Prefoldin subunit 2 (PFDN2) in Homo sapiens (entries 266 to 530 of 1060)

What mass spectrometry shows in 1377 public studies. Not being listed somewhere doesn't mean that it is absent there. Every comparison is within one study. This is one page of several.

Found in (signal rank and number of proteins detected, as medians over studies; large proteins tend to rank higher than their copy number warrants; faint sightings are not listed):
myoblasts (Homo sapiens with Zika virus)  no. 820 of 3300 (1 study)
AML cells  no. 1100 of 5800 (4 studies, 220 to 1400)
MCF10A cells  no. 970 of 4500 (10 studies, middle half 880 to 1200)
PC-3 and PC-3M cells  no. 740 of 2600 (1 study)
melanoma  no. 1200 of 7300 (3 studies, 550 to 1600)
Hs 766T cells  no. 710 of 2400 (2 studies, 630 to 780)
GP2d cells  no. 1100 of 6200 (1 study)
blood outgrowth endothelial cells  no. 1300 of 8300 (1 study)
EGI-1 cells  no. 1100 of 5800 (1 study)
451Lu cells  no. 910 of 4000 (1 study)
LNCaP cells  no. 1100 of 6000 (7 studies, 580 to 2100)
KM12C cells  no. 1200 of 6800 (1 study)
microglia  no. 1200 of 7200 (1 study)
mature monocyte-derived dendritic cells (Homo sapiens with human herpesvirus 1)  no. 900 of 3800 (1 study)
ME-1 cells  no. 1100 of 5800 (1 study)
JJN-3 cells  no. 1400 of 8400 (1 study)
iPSC-derived cardiomyocytes  no. 1100 of 6000 (7 studies, 580 to 1500)
bone marrow mesenchymal stem cells  no. 940 of 4000 (3 studies, 580 to 1700)
SNU-423 cells  no. 1200 of 6600 (1 study)
DKFZ-BT40 cells  no. 1100 of 5600 (1 study)
A549 cells (Homo sapiens with Simian adenovirus Y25 with Severe acute respiratory syndrome coronavirus 2)  no. 1200 of 6400 (1 study)
OE19 cells  no. 850 of 3200 (1 study)
SIG-M5 cells  no. 1100 of 5800 (1 study)
T cells  no. 930 of 3900 (6 studies, 440 to 2500)
LN-229 cells  no. 660 of 2000 (2 studies, 89 to 1200)
SNU-387 cells  no. 1200 of 6300 (2 studies, 600 to 1800)
BT-474 cells  no. 1100 of 5800 (4 studies, 770 to 1900)
pelvis  no. 1100 of 5400 (1 study)
JSQ-3 cells  no. 860 of 3300 (1 study)
synovial fibroblasts  no. 960 of 4100 (2 studies, 280 to 1600)
786-O cells  no. 660 of 1900 (2 studies, 650 to 660)
LOUCY cells  no. 910 of 3600 (1 study)
HPB-ALL cells  no. 860 of 3200 (1 study)
VCaP cells  no. 1200 of 6300 (2 studies, 1100 to 1300)
inner foreskin  no. 370 of 580 (1 study)
iPSC-derived myoblasts  no. 1200 of 5700 (1 study)
cultured cancer cells  no. 1400 of 8300 (1 study)
blastocyst  no. 1200 of 5800 (1 study)
neuroepithelial stem cells  no. 870 of 3200 (1 study)
MIA PaCa-2 cells  no. 1100 of 5100 (13 studies, middle half 1000 to 1900)
epidermis of skin equivalent  no. 920 of 3700 (1 study)
SK-N-SH cells (Homo sapiens with West Nile virus)  no. 870 of 3200 (1 study)
urothelial tumor cells  no. 940 of 3700 (1 study)
HFE145 cells  no. 750 of 2400 (1 study)
induced neurons  no. 1200 of 5900 (5 studies, 410 to 3000)
SK-N-SH cells  no. 890 of 3300 (1 study)
choroid plexus organoids  no. 1200 of 6300 (1 study)
Caco-2 cells (Homo sapiens with Severe acute respiratory syndrome coronavirus 2)  no. 1100 of 5100 (4 studies, 910 to 1200)
A549-hACE2 cells (Homo sapiens with Severe acute respiratory syndrome coronavirus 2)  no. 1300 of 6700 (1 study)
ovary  no. 930 of 3600 (2 studies, 860 to 990)
LN-18 cells  no. 740 of 2300 (1 study)
keratinocytes  no. 990 of 4100 (6 studies, 670 to 2600)
bone marrow mesenchymal progenitor cells  no. 910 of 3500 (1 study)
U251 cells  no. 1100 of 5400 (3 studies, 320 to 1300)
OCI-AML3 cells  no. 1000 of 4300 (3 studies, 650 to 1200)
gastric cancer cell lines  no. 1300 of 7500 (1 study)
H4 neuroglioma cells  no. 920 of 3500 (1 study)
Caki-1 cells  no. 730 of 2200 (3 studies, 660 to 760)
T47D cells  no. 1000 of 4300 (8 studies, middle half 760 to 1300)
NCH82 cells  no. 800 of 2600 (1 study)
induced pluripotent stem cells  no. 1300 of 7000 (20 studies, middle half 910 to 2000)
LS180 cells  no. 1600 of 11000 (1 study)
A549 cells  no. 1200 of 6200 (30 studies, middle half 880 to 1300)
SK-MEL-239 cells  no. 1100 of 4700 (1 study)
decidua  no. 690 of 1900 (1 study)
Caki-2 cells  no. 900 of 3300 (1 study)
monocyte-derived mature dendritic cells (Homo sapiens with Human alphaherpesvirus 1)  no. 990 of 3900 (1 study)
2-cell embryo  no. 1200 of 6100 (1 study)
Caco-2 cells  no. 1100 of 4900 (6 studies, 1100 to 2300)
cerebral organoids  no. 1200 of 5400 (9 studies, middle half 980 to 1300)
occipital cortex  no. 980 of 3800 (1 study)
HepG2 cells  no. 1200 of 6000 (20 studies, middle half 940 to 1800)
NCI-H1650 cells  no. 920 of 3300 (1 study)
SK-N-SH cells (Homo sapiens with Japanese encephalitis virus)  no. 900 of 3200 (1 study)
ECRF24 cells  no. 920 of 3300 (1 study)
HLE-B3 cells  no. 1100 of 4600 (1 study)
dermal fibroblasts  no. 1200 of 5700 (9 studies, middle half 1000 to 1800)
low-grade serous ovarian carcinoma cell lines  no. 1200 of 5500 (1 study)
ovarian tumor  no. 1400 of 7300 (3 studies, 990 to 2500)
pancreatic ductal adenocarcinoma cells  no. 610 of 1400 (1 study)
fibroblasts (Homo sapiens with human cytomegalovirus)  no. 1300 of 6600 (1 study)
dorsal subventricular zone  no. 450 of 770 (1 study)
Ramos cells  no. 1100 of 4500 (5 studies, 640 to 1800)
CCRF-CEM cells  no. 980 of 3600 (1 study)
subcutaneous adipose tissue  no. 970 of 3600 (2 studies, 950 to 1000)
HPAF-II cells  no. 840 of 2700 (3 studies, 390 to 1100)
CD4+ T cells  no. 1200 of 5200 (4 studies, 1100 to 2800)
adrenal gland  no. 1300 of 6300 (3 studies, 1100 to 2800)
UM-UC-3 cells  no. 1000 of 4100 (2 studies, 960 to 1100)
SCC61 cells  no. 940 of 3300 (1 study)
mature monocyte-derived dendritic cells  no. 1000 of 3800 (1 study)
glioma stem cells  no. 1500 of 8500 (2 studies, 550 to 2500)
A431/CCKBR cells  no. 980 of 3500 (1 study)
OMM2.5 cells  no. 950 of 3400 (1 study)
NCI-H1568 cells  no. 1400 of 7200 (1 study)
myoblasts  no. 850 of 2700 (2 studies, 810 to 900)
HBEC3-KT cells  no. 1100 of 4600 (1 study)
SW480 and SW620 cells  no. 1000 of 3700 (1 study)
EOL-1 cells  no. 1300 of 5900 (1 study)
Ewing sarcoma xenograft tumors (Homo sapiens with Mus musculus)  no. 1200 of 5600 (1 study)
KARPAS-45 cells  no. 960 of 3400 (1 study)
OE33 cells  no. 1100 of 4600 (2 studies, 1100 to 1200)
embryonic stem cells  no. 1400 of 7100 (6 studies, 550 to 1900)
bone marrow leukemic blasts  no. 780 of 2200 (1 study)
HEL92.1.7 cells  no. 1300 of 5800 (1 study)
A549-hACE2 cells  no. 1400 of 6700 (1 study)
GAMG cells  no. 1400 of 7000 (2 studies, 1100 to 1700)
skin fibroblasts  no. 1100 of 4100 (8 studies, middle half 840 to 1700)
dorsolateral prefrontal cortex  no. 890 of 2800 (1 study)
THP-1 macrophages  no. 1100 of 4000 (10 studies, middle half 730 to 1400)
pancreatic islets  no. 1100 of 4700 (3 studies, 1100 to 1600)
lentoid bodies  no. 1600 of 8700 (1 study)
H226 cells  no. 940 of 3100 (1 study)
DLD-1 cells  no. 1000 of 3800 (9 studies, middle half 600 to 1100)
143B cells  no. 1100 of 4500 (1 study)
KG-1 cells  no. 1300 of 6000 (1 study)
A549-ACE2 cells  no. 1300 of 5700 (3 studies, 850 to 1500)
WPMY-1 cells  no. 940 of 3100 (1 study)
RS4;11 cells  no. 1300 of 5800 (1 study)
esophagus  no. 1200 of 4600 (4 studies, 740 to 2100)
right atrium  no. 1200 of 5200 (2 studies, 1100 to 1400)
SiHa cells (Homo sapiens with Human papillomavirus type 16)  no. 1100 of 3900 (1 study)
dermal lymphatic endothelial cells  no. 1200 of 4600 (1 study)
HPNE cells  no. 1200 of 4900 (1 study)
LUHMES cells  no. 1200 of 4700 (2 studies, 610 to 1700)
RCC4 cells  no. 1400 of 6300 (1 study)
breast cell lines  no. 830 of 2300 (1 study)
dental pulp stem cells  no. 1100 of 4400 (1 study)
iPSC-derived podocytes  no. 1000 of 3400 (1 study)
diffuse intrinsic pontine glioma cells  no. 880 of 2600 (1 study)
pluripotent stem cell-derived neurons  no. 1100 of 4100 (1 study)
left ventricle myocardium  no. 490 of 800 (1 study)
tumor pericytes  no. 1300 of 5600 (1 study)
intestine  no. 800 of 2200 (1 study)
coronary artery smooth muscle cells  no. 1000 of 3600 (2 studies, 940 to 1100)
OECM-1 cells  no. 1400 of 6700 (1 study)
iPSC-derived macrophages  no. 1300 of 5300 (3 studies, 990 to 1400)
monocyte-derived mature dendritic cells  no. 1100 of 3900 (1 study)
tumor interstitial fluid  no. 820 of 2200 (1 study)
DKFZ-BT66 cells  no. 1300 of 5700 (1 study)
activated CD4+ T cells  no. 1000 of 3400 (1 study)
anterior lens capsule  no. 1300 of 5500 (1 study)
RPE1 cells  no. 1100 of 3800 (4 studies, 940 to 1200)
valve interstitial cells  no. 1500 of 7600 (1 study)
heart  no. 920 of 2800 (5 studies, 670 to 1500)
Purkinje cells  no. 1000 of 3400 (1 study)
meninges  no. 980 of 3100 (1 study)
pericytes (Homo sapiens with Severe acute respiratory syndrome coronavirus 2)  no. 1400 of 6500 (1 study)
NB4 cells  no. 1200 of 4900 (2 studies)
hematopoietic stem cells  no. 1000 of 3500 (1 study)
osteoblasts  no. 1500 of 7100 (1 study)
astrocytes  no. 1100 of 4000 (3 studies, 960 to 2800)
prefrontal cortex  no. 1300 of 5100 (2 studies, 670 to 1900)
granulosa cells  no. 1000 of 3400 (3 studies, 960 to 1400)
Hs68 cells  no. 610 of 1200 (1 study)
meibomian gland carcinoma cells  no. 1100 of 3800 (1 study)
uterine fluid  no. 880 of 2400 (1 study)
testis  no. 1400 of 5700 (1 study)
alveolar type 2 epithelial cells  no. 920 of 2600 (1 study)
PEER cells  no. 1000 of 3400 (1 study)
MOLT-16 cells  no. 1000 of 3400 (1 study)
Huh7 cells (Homo sapiens with SARS coronavirus)  no. 1500 of 6500 (1 study)
Hep3B2.1-7 cells  no. 1500 of 6600 (1 study)
MRC-5 cells  no. 1200 of 4700 (2 studies, 760 to 1700)
heart left ventricle  no. 1200 of 4300 (4 studies, 810 to 1900)
jejunal enteroids  no. 1500 of 6700 (1 study)
mature monocyte-derived dendritic cells (Homo sapiens with human herpesvirus 2)  no. 1100 of 3800 (1 study)
mesangial cells  no. 1500 of 6800 (1 study)
myocardium  no. 1400 of 6000 (1 study)
pancreatic ductal adenocarcinoma xenograft (Homo sapiens with Mus musculus)  no. 960 of 2800 (1 study)
mitral valve  no. 990 of 3000 (1 study)
SK-MEL-28 cells  no. 1500 of 7000 (2 studies, 1300 to 1800)
chronic lymphocytic leukemia cells  no. 1100 of 3800 (3 studies, 620 to 2000)
P12-ICHIKAWA cells  no. 1100 of 3300 (1 study)
cartilage chondrocytes  no. 1000 of 3100 (1 study)
A549-ACE2 cells (Homo sapiens with Severe acute respiratory syndrome-related coronavirus)  no. 1400 of 5700 (1 study)
MKN45 cells  no. 900 of 2400 (1 study)
KYSE-270 cells  no. 1700 of 8300 (1 study)
giant cell tumor of bone cells  no. 1500 of 7000 (1 study)
breast tumor  no. 1100 of 3700 (8 studies, middle half 870 to 1300)
MDA-MB-468 cells  no. 1400 of 5600 (5 studies, 900 to 1500)
HFF-1 cells (Homo sapiens with Human betaherpesvirus 5)  no. 1300 of 5100 (1 study)
HFFF-TERT fibroblasts  no. 1500 of 6900 (2 studies, 1300 to 1800)
Huh7 cells (Homo sapiens with Poliovirus)  no. 780 of 1800 (1 study)
ACHN cells  no. 1100 of 3400 (1 study)
HSB-2 cells  no. 1100 of 3300 (1 study)
SD-1 cells  no. 1400 of 5700 (1 study)
ERα-CALUX cells  no. 1300 of 4700 (1 study)
monocytes  no. 1100 of 3400 (2 studies, 1000 to 1200)
SUIT-2 cells  no. 890 of 2300 (2 studies, 840 to 940)
cerebral cortex  no. 1300 of 4600 (6 studies, 410 to 1800)
A549 cells (Homo sapiens with Influenza B virus)  no. 1400 of 5300 (1 study)
Huh7 cells (Homo sapiens with Zika virus)  no. 790 of 1800 (1 study)
CFPAC-1 cells  no. 870 of 2200 (2 studies, 860 to 890)
midbrain organoids  no. 1200 of 4400 (2 studies, 960 to 1500)
aortic smooth muscle cells  no. 1400 of 5300 (1 study)
H1944 cells  no. 970 of 2700 (1 study)
colorectal cancer organoids  no. 1500 of 6200 (3 studies, 1300 to 1700)
HFFF-TERT fibroblasts (Homo sapiens with Vaccinia virus)  no. 1600 of 6900 (2 studies, 1300 to 1800)
trophoblast stem cells  no. 1400 of 5200 (2 studies, 550 to 2200)
pelvis bone marrow  no. 1400 of 5500 (1 study)
induced regulatory T cells  no. 1100 of 3500 (1 study)
colon goblet cells  no. 1600 of 6800 (1 study)
N/TERT keratinocytes  no. 1300 of 4700 (1 study)
SUIT-2.028 cells  no. 790 of 1700 (1 study)
A549-ACE2 cells (Homo sapiens with Severe acute respiratory syndrome coronavirus 2)  no. 1400 of 5700 (3 studies, 860 to 1500)
appendix  no. 850 of 2000 (1 study)
colon organoids  no. 1100 of 3300 (3 studies, 1100 to 2000)
white matter  no. 1100 of 3600 (3 studies, 1100 to 3200)
glomeruli  no. 1200 of 4000 (2 studies)
MOLT-4 cells  no. 1400 of 5600 (2 studies, 980 to 1900)
Capan-2 cells  no. 940 of 2400 (3 studies, 810 to 1300)
Huh1 cells  no. 1500 of 5900 (2 studies, 630 to 2300)
skin tumor  no. 1500 of 6500 (1 study)
ARPE-19 cells  no. 1600 of 6600 (2 studies, 860 to 2200)
SW1463 cells  no. 1800 of 8600 (1 study)
KG-1a cells  no. 1500 of 6000 (1 study)
frontal cortex  no. 1200 of 3700 (5 studies, 920 to 2100)
CD4+ CAR-T cells  no. 1400 of 5100 (1 study)
MKL-1 cells (Homo sapiens with Merkel cell polyomavirus)  no. 1200 of 3900 (1 study)
CD4+CCR6+ T cells  no. 1400 of 5000 (1 study)
amygdala  no. 800 of 1700 (1 study)
gingival crevicular fluid  no. 580 of 880 (1 study)
BT-20 cells  no. 1500 of 6000 (2 studies, 490 to 2500)
urothelial cells  no. 1700 of 7500 (1 study)
PNT1A cells  no. 1400 of 5300 (1 study)
monocyte-derived mature dendritic cells (Homo sapiens with Human alphaherpesvirus 2)  no. 1200 of 3900 (1 study)
adipose-derived stem cells  no. 1100 of 3100 (1 study)
SF188 cells  no. 1000 of 2800 (1 study)
testicular peritubular cells  no. 1000 of 2600 (2 studies, 790 to 1200)
JeKo-1 cells  no. 1500 of 5500 (1 study)
parietal cortex  no. 1200 of 3700 (1 study)
substantia nigra  no. 1400 of 4800 (3 studies, 810 to 2800)
pericytes (Homo sapiens with Human immunodeficiency virus 1 with Severe acute respiratory syndrome coronavirus 2)  no. 1600 of 6500 (1 study)
UMRC-2 cells  no. 970 of 2400 (1 study)
A549 cells (Homo sapiens with Severe acute respiratory syndrome coronavirus 2)  no. 1300 of 4100 (4 studies, 1000 to 2100)
endometrial organoids  no. 650 of 1100 (1 study)
kidney organoids  no. 1200 of 3800 (2 studies, 500 to 2000)
hippocampus  no. 1300 of 4100 (4 studies, 1000 to 1900)
SW48 cells  no. 1200 of 3400 (1 study)
cardiac organoids  no. 1400 of 5200 (2 studies, 1400 to 1500)
hESC-derived organoids  no. 1700 of 7200 (1 study)
brain microvascular endothelial cells  no. 1400 of 4900 (5 studies, 820 to 1600)
renal proximal tubular epithelial cells (Homo sapiens with BK polyomavirus)  no. 1700 of 7500 (1 study)
urothelial cells (Homo sapiens with BK polyomavirus)  no. 1700 of 7500 (1 study)
cortical plate  no. 1000 of 2600 (1 study)
liver sinusoidal endothelial cells  no. 1700 of 6800 (1 study)
HaCaT cells (Homo sapiens with Human alphaherpesvirus 1)  no. 1500 of 5800 (1 study)
epithelial cells  no. 1100 of 2900 (1 study)
breast  no. 1500 of 5900 (3 studies, 1200 to 1800)
head and neck squamous cell carcinoma tumor  no. 1900 of 9200 (1 study)
fibroblasts (Homo sapiens with Murine respirovirus)  no. 1700 of 7300 (1 study)
renal proximal tubular epithelial cells  no. 1800 of 7500 (1 study)
SK-HEP-1 cells  no. 1200 of 3600 (1 study)
placenta  no. 910 of 2000 (2 studies, 780 to 1000)
tonsil  no. 1200 of 3600 (2 studies, 1000 to 1400)
cerebellar white matter  no. 610 of 890 (1 study)
HT-1080 cells  no. 1400 of 5000 (5 studies, 1200 to 2000)
left atrium  no. 1500 of 5300 (1 study)
blood platelets  no. 1000 of 2600 (4 studies, 870 to 2400)
BT40 cells  no. 1400 of 4600 (1 study)
fibroblasts  no. 1700 of 6800 (5 studies, 1300 to 3300)
colon submucosa/wall  no. 1100 of 3000 (1 study)
KM12 cells  no. 1500 of 5500 (2 studies)
interventricular septum  no. 1500 of 5400 (1 study)